Proteins co-purifying with FLAG-HA-KAT6A versus FLAG-HA-GFP in human HEK293 cells

KAT6A (MOZ) is a MYST-family lysine acetyltransferase that acetylates histone H3, notably at lysine 9, and is implicated in developmental syndromes and acute myeloid leukemia. An N-terminal winged helix domain lets it bind unmethylated CpG DNA. Full-length wild-type KAT6A carrying a FLAG-HA tag was stably expressed in HEK293 cells and immunoprecipitated with anti-FLAG beads from whole-cell extracts, and a FLAG-HA-GFP pull-down served as the background control.

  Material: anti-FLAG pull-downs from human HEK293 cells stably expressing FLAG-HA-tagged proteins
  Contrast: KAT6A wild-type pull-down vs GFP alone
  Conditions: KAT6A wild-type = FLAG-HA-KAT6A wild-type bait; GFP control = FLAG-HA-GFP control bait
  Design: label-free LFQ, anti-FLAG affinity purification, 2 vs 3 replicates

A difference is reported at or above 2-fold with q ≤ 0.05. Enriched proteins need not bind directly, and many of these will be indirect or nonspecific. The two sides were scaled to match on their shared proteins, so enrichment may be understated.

Of 427 proteins compared, 194 were enriched.

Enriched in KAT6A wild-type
Gene	Accession	Description	Factor	Replicates agreeing
RPL5	P46777	Large ribosomal subunit protein uL18	28-fold	2/2
KAT6A	Q92794	Histone acetyltransferase KAT6A	25-fold	2/2
RPS4X	P62701	Small ribosomal subunit protein eS4, X isoform	16-fold	2/2
DHX9	Q08211	ATP-dependent RNA helicase A	9.6-fold	2/2
NPM1	P06748	Nucleophosmin	8.5-fold	2/2
RPL7	P18124	Large ribosomal subunit protein uL30	8.4-fold	2/2
H1-10	Q92522	Histone H1.10	8.4-fold	2/2
PYM1	Q9BRP8	Partner of Y14 and mago	8.2-fold	2/2
TET2	Q6N021	Methylcytosine dioxygenase TET2	7.4-fold	2/2
RPL6	Q02878	Large ribosomal subunit protein eL6	7.1-fold	2/2
GNL3	Q9BVP2	Guanine nucleotide-binding protein-like 3	6.8-fold	2/2
RPL18A	Q02543	Large ribosomal subunit protein eL20	6.7-fold	2/2
MRPL11	Q9Y3B7	Large ribosomal subunit protein uL11m	6.3-fold	2/2
OTUD4	Q01804	OTU domain-containing protein 4	6.3-fold	2/2
RPS2	P15880	Small ribosomal subunit protein uS5	6.2-fold	2/2
DDX50	Q9BQ39	ATP-dependent RNA helicase DDX50	6.1-fold	2/2
RPL32	P62910	Large ribosomal subunit protein eL32	5.8-fold	2/2
BRD7	Q9NPI1	Bromodomain-containing protein 7	5.6-fold	2/2
RPL12	P30050	Large ribosomal subunit protein uL11	5.4-fold	2/2
RPL21	P46778	Large ribosomal subunit protein eL21	5.2-fold	2/2
RPS16	P62249	Small ribosomal subunit protein uS9	5.1-fold	2/2
RPS15A	P62244	Small ribosomal subunit protein uS8	5.1-fold	2/2
RRP12	Q5JTH9	RRP12-like protein	5.1-fold	2/2
RPS3	P23396	Small ribosomal subunit protein uS3	4.8-fold	2/2
CCDC88A	A0A2R8Y7B1	Girdin	4.8-fold	2/2
CHD3	Q12873	Chromodomain-helicase-DNA-binding protein 3	4.7-fold	2/2
RPS3A	P61247	Small ribosomal subunit protein eS1	4.6-fold	2/2
MRPS26	Q9BYN8	Small ribosomal subunit protein mS26	4.6-fold	2/2
RPL13A	P40429	Large ribosomal subunit protein uL13	4.6-fold	2/2
RPL27A	P46776	Large ribosomal subunit protein uL15	4.6-fold	2/2
RPS25	P62851	Small ribosomal subunit protein eS25	4.6-fold	2/2
RPS13	P62277	Small ribosomal subunit protein uS15	4.5-fold	2/2
RPS8	P62241	Small ribosomal subunit protein eS8	4.5-fold	2/2
MKI67	P46013	Proliferation marker protein Ki-67	4.4-fold	2/2
NCL	P19338	Nucleolin	4.4-fold	2/2
RPL36	Q9Y3U8	Large ribosomal subunit protein eL36	4.4-fold	2/2
RPL22	P35268	Large ribosomal subunit protein eL22	4.2-fold	2/2
RPL19	P84098	Large ribosomal subunit protein eL19	4.2-fold	2/2
RPS6	P62753	Small ribosomal subunit protein eS6	4.1-fold	2/2
RPS5	P46782	Small ribosomal subunit protein uS7	4.1-fold	2/2
RPL29	P47914	Large ribosomal subunit protein eL29	4.1-fold	2/2
RPS19	P39019	Small ribosomal subunit protein eS19	4-fold	2/2
SUN2	Q9UH99	SUN domain-containing protein 2	3.7-fold	2/2
RPL14	P50914	Large ribosomal subunit protein eL14	3.6-fold	2/2
BMS1	Q14692	Ribosome biogenesis protein BMS1 homolog	3.5-fold	2/2
RPS17	P08708	Small ribosomal subunit protein eS17	3.4-fold	2/2
RPL10	P27635	Large ribosomal subunit protein uL16	3.4-fold	2/2
RPS24	P62847	Small ribosomal subunit protein eS24	3.4-fold	2/2
RPS10	P46783	Small ribosomal subunit protein eS10	3.3-fold	2/2
DDX23	Q9BUQ8	Probable ATP-dependent RNA helicase DDX23	3.3-fold	2/2
RPL3	P39023	Large ribosomal subunit protein uL3	3.2-fold	2/2
RPL27	P61353	Large ribosomal subunit protein eL27	3.2-fold	2/2
RPS18	P62269	Small ribosomal subunit protein uS13	3.1-fold	2/2
PRRC2A	P48634	Protein PRRC2A	3.1-fold	2/2
DDX17	Q92841	Probable ATP-dependent RNA helicase DDX17	3.1-fold	2/2
RPS11	P62280	Small ribosomal subunit protein uS17	3.1-fold	2/2
RPL4	P36578	Large ribosomal subunit protein uL4	3.1-fold	2/2
RPL26	P61254	Large ribosomal subunit protein uL24	3.1-fold	2/2
MDC1	Q14676	Mediator of DNA damage checkpoint protein 1	3.1-fold	2/2
MAP1B	P46821	Microtubule-associated protein 1B	3-fold	2/2
RPL7A	P62424	Large ribosomal subunit protein eL8	3-fold	2/2
RPL28	P46779	Large ribosomal subunit protein eL28	2.9-fold	2/2
RPL23A	P62750	Large ribosomal subunit protein uL23	2.9-fold	2/2
RPL17	P18621	Large ribosomal subunit protein uL22	2.9-fold	2/2
RPS26/RPS26P11	P62854	Small ribosomal subunit protein eS26	2.9-fold	2/2
MYBBP1A	Q9BQG0	Myb-binding protein 1A	2.9-fold	2/2
RPS23	P62266	Small ribosomal subunit protein uS12	2.9-fold	2/2
RPS20	P60866	Small ribosomal subunit protein uS10	2.8-fold	2/2
RPL9	P32969	Large ribosomal subunit protein uL6	2.8-fold	2/2
RPL8	P62917	Large ribosomal subunit protein uL2	2.7-fold	2/2
EBNA1BP2	Q99848	Probable rRNA-processing protein EBP2	2.7-fold	2/2
RPS14	P62263	Small ribosomal subunit protein uS11	2.7-fold	2/2
RPL31	P62899	Large ribosomal subunit protein eL31	2.6-fold	2/2
RPL13	P26373	Large ribosomal subunit protein eL13	2.6-fold	2/2
RPL35	P42766	Large ribosomal subunit protein uL29	2.5-fold	2/2
MTA2	O94776	Metastasis-associated protein MTA2	2.5-fold	2/2
RPL24	P83731	Large ribosomal subunit protein eL24	2.4-fold	2/2
GTF3C1	Q12789	General transcription factor 3C polypeptide 1	2.4-fold	2/2
H1-2	P16403	Histone H1.2	2.4-fold	2/2
ZRANB2	O95218	Zinc finger Ran-binding domain-containing protein 2	2.4-fold	2/2
RPL11	P62913	Large ribosomal subunit protein uL5	2.4-fold	2/2
RPS7	P62081	Small ribosomal subunit protein eS7	2.3-fold	2/2
RRBP1	Q9P2E9	Ribosome-binding protein 1	2.3-fold	2/2
B4DLN1	B4DLN1	highly similar to Mitochondrial dicarboxylate carrier	2.2-fold	2/2
HNRNPU	Q00839	Heterogeneous nuclear ribonucleoprotein U	2.1-fold	2/2
HNRNPR	O43390	Heterogeneous nuclear ribonucleoprotein R	2.1-fold	2/2
PBRM1	Q86U86	Protein polybromo-1	2.1-fold	2/2

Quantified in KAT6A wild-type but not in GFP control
Gene	Protein id	Protein	Replicates detected
SMN1	Q16637	Survival motor neuron protein	2/2
SET/SETSIP	Q01105	Protein SET	2/2
SENP3	Q9H4L4	Sentrin-specific protease 3	2/2
MRPS6	P82932	Small ribosomal subunit protein bS6m	2/2
NAP1L1	P55209	Nucleosome assembly protein 1-like 1	2/2
MRPL22	Q9NWU5	Large ribosomal subunit protein uL22m	2/2
NPM3	O75607	Nucleoplasmin-3	2/2
H2BC4/H2BC13/H2BC14/…	P62807	Histone H2B type 1-C/E/F/G/I	2/2
RPL39P5/RPL39	Q59GN2	Putative ribosomal protein eL39-like 5	2/2
TOP2A	P11388	DNA topoisomerase 2-alpha	2/2
FXR1	P51114	RNA-binding protein FXR1	2/2
MRPS21	P82921	Small ribosomal subunit protein bS21m	2/2
PELP1	Q8IZL8	Proline-, glutamic acid- and leucine-rich protein 1	2/2
RPLP1	P05386	Large ribosomal subunit protein P1	2/2
STAU1	O95793	Double-stranded RNA-binding protein Staufen homolog 1	2/2
HP1BP3	Q5SSJ5	Heterochromatin protein 1-binding protein 3	2/2
PPAN	Q9NQ55	Suppressor of SWI4 1 homolog	2/2
TEX10	Q9NXF1	Testis-expressed protein 10	2/2
WDR18	Q9BV38	WD repeat-containing protein 18	2/2
MRPS34	P82930	Small ribosomal subunit protein mS34	2/2
ROCK1	Q13464	Rho-associated protein kinase 1	2/2
RPL35A	P18077	Large ribosomal subunit protein eL33	2/2
OGT	O15294	UDP-N-acetylglucosamine--peptide N-acetylglucosaminyltransferase 110 kDa subunit	2/2
CENPB	P07199	Major centromere autoantigen B	2/2
PRP4K	Q13523	Serine/threonine-protein kinase PRP4 homolog	2/2
ZNF512B	Q96KM6	Zinc finger protein 512B	2/2
DKC1	O60832	H/ACA ribonucleoprotein complex subunit DKC1	2/2
MRPS31	Q92665	Small ribosomal subunit protein mS31	2/2
GTPBP4	Q9BZE4	GTP-binding protein 4	2/2
LYAR	Q9NX58	Cell growth-regulating nucleolar protein	2/2
SIRT1	Q96EB6	NAD-dependent protein deacetylase sirtuin-1	2/2
MRPS22	P82650	Small ribosomal subunit protein mS22	2/2
C11orf98	E9PRG8	Uncharacterized protein C11orf98	2/2
YBX1	P67809	Y-box-binding protein 1	2/2
SLX9	Q9NSI2	Ribosome biogenesis protein SLX9 homolog	2/2
SMC1A	Q14683	Structural maintenance of chromosomes protein 1A	2/2
LAS1L	Q9Y4W2	Ribosomal biogenesis protein LAS1L	2/2
SGPL1	O95470	Sphingosine-1-phosphate lyase 1	2/2
CSNK2A2	P19784	Casein kinase II subunit alpha'	2/2
RPLP2	P05387	Large ribosomal subunit protein P2	2/2
AKAP8	O43823	A-kinase anchor protein 8	2/2
NOC3L	Q8WTT2	Nucleolar complex protein 3 homolog	2/2
RFC5	P40937	Replication factor C subunit 5	2/2
NSUN2	Q08J23	RNA cytosine C(5)-methyltransferase NSUN2	2/2
DDX21	Q9NR30	Nucleolar RNA helicase 2	2/2
FTSJ3	Q8IY81	pre-rRNA 2'-O-ribose RNA methyltransferase FTSJ3	2/2
CCAR2	Q8N163	Cell cycle and apoptosis regulator protein 2	2/2
MRPL28	Q13084	Large ribosomal subunit protein bL28m	2/2
DDX52	Q9Y2R4	Probable ATP-dependent RNA helicase DDX52	2/2
DHX38	Q92620	Pre-mRNA-splicing factor ATP-dependent RNA helicase PRP16	2/2
AURKAIP1	Q9NWT8	Small ribosomal subunit protein mS38	2/2
TMA16	Q96EY4	Translation machinery-associated protein 16	2/2
USP39	Q53GS9	Ubiquitin carboxyl-terminal hydrolase 39	2/2
DCAF1	Q9Y4B6	DDB1- and CUL4-associated factor 1	2/2
PES1	O00541	Pescadillo homolog	2/2
RBBP4	Q09028	Histone-binding protein RBBP4	2/2
TSPYL1	Q9H0U9	Testis-specific Y-encoded-like protein 1	2/2
POLRMT	O00411	DNA-directed RNA polymerase, mitochondrial	2/2
BYSL	Q13895	Bystin	2/2
NAT10	Q9H0A0	RNA cytidine acetyltransferase	2/2
SMARCB1	Q12824	SWI/SNF-related matrix-associated actin-dependent regulator of chromatin subfamily B member 1	2/2
GAR1	Q9NY12	H/ACA ribonucleoprotein complex subunit 1	2/2
PRPSAP2	O60256	Phosphoribosyl pyrophosphate synthase-associated protein 2	2/2
PSIP1	O75475	PC4 and SFRS1-interacting protein	2/2
HMG20A	Q9NP66	High mobility group protein 20A	2/2
KIFC1	Q9BW19	Kinesin-like protein KIFC1	2/2
ZNF148	Q9UQR1	Zinc finger protein 148	2/2
MRPS23	Q9Y3D9	Small ribosomal subunit protein mS23	2/2
CHD4	Q14839	Chromodomain-helicase-DNA-binding protein 4	2/2
GRWD1	Q9BQ67	Glutamate-rich WD repeat-containing protein 1	2/2
BOP1	Q14137	Ribosome biogenesis protein BOP1	2/2
HMGA1	P17096	High mobility group protein HMG-I/HMG-Y	2/2
SERBP1	Q8NC51	SERPINE1 mRNA-binding protein 1	2/2
NOB1	Q9ULX3	RNA-binding protein NOB1	2/2
MRPL48	Q96GC5	Large ribosomal subunit protein mL48	2/2
DDX56	Q9NY93	Probable ATP-dependent RNA helicase DDX56	2/2
DDX3X	A0A2R8Y5G6	ATP-dependent RNA helicase DDX3X	2/2
DDX5	P17844	Probable ATP-dependent RNA helicase DDX5	2/2
MRPL47	Q9HD33	Large ribosomal subunit protein uL29m	2/2
GADD45GIP1	Q8TAE8	Large ribosomal subunit protein mL64	2/2
MRPL14	Q6P1L8	Large ribosomal subunit protein uL14m	2/2
AFF4	Q9UHB7	AF4/FMR2 family member 4	2/2
NOP2	P46087	28S rRNA (cytosine(4447)-C(5))-methyltransferase	2/2
LTV1	Q96GA3	Protein LTV1 homolog	2/2
MRPL37	Q9BZE1	Large ribosomal subunit protein mL37	2/2
RPLP0/RPLP0P6	P05388	Large ribosomal subunit protein uL10	2/2
CHAF1A	Q13111	Chromatin assembly factor 1 subunit A	2/2
MRPL3	P09001	Large ribosomal subunit protein uL3m	2/2
MMTAG2	Q9BU76	Multiple myeloma tumor-associated protein 2	2/2
MRPL55	Q7Z7F7	Large ribosomal subunit protein mL55	2/2
PABPN1	Q86U42	Polyadenylate-binding protein 2	2/2
DPY30	Q9C005	Protein dpy-30 homolog	2/2
MRPL41	Q8IXM3	Large ribosomal subunit protein mL41	2/2
ZNF622	Q969S3	Cytoplasmic 60S subunit biogenesis factor ZNF622	2/2
RBM15	Q96T37	RNA-binding protein 15	2/2
MRPS5	P82675	Small ribosomal subunit protein uS5m	2/2
ARID2	Q68CP9	AT-rich interactive domain-containing protein 2	2/2
ILF3	Q12906	Interleukin enhancer-binding factor 3	2/2
IVNS1ABP	Q9Y6Y0	Influenza virus NS1A-binding protein	2/2
MRPL45	Q9BRJ2	Large ribosomal subunit protein mL45	2/2
SRPK1	Q96SB4	SRSF protein kinase 1	2/2
RSL1D1	O76021	Ribosomal L1 domain-containing protein 1	2/2
C8orf33	Q9H7E9	UPF0488 protein C8orf33	2/2
HNRNPUL2	Q1KMD3	Heterogeneous nuclear ribonucleoprotein U-like protein 2	2/2
YWHAQ	P27348	14-3-3 protein theta	2/2
XPC	Q01831	DNA repair protein complementing XP-C cells	2/2
EXOSC3	Q9NQT5	Exosome complex component RRP40	2/2

The KAT6A bait is itself among the most enriched proteins, alongside chromatin factors such as TET2, BRD7, CHD3, linker histones, SET, NAP1L1 and nucleoplasmin-3. Much of the list consists of cytoplasmic and mitochondrial ribosomal proteins and nucleolar factors such as NPM1, GNL3 and DDX50. Abundant RNA-rich complexes like these often co-purify nonspecifically in affinity purifications, so their enrichment need not mean direct binding.